# TGGT1_205470 Putative translation elongation factor 2 family protein, Toxoplasma gondii

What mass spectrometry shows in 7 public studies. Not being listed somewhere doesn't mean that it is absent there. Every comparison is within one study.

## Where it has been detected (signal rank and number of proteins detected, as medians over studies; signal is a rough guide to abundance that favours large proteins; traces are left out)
- tachyzoites	#6 of 4400 (3 studies, 4 to 14)
- cultured cells	#9 of 2600 (1 study)

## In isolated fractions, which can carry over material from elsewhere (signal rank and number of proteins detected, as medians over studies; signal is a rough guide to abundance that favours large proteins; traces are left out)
- tachyzoites, secreted proteins	#54 of 610 (1 study)
- tachyzoites, vesicle-depleted supernatant	#76 of 510 (1 study)
- tachyzoites, cytoskeleton	#200 of 980 (1 study)

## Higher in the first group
- Toxoplasma gondii infection vs uninfected [cultured human cells]: 160× (n=6)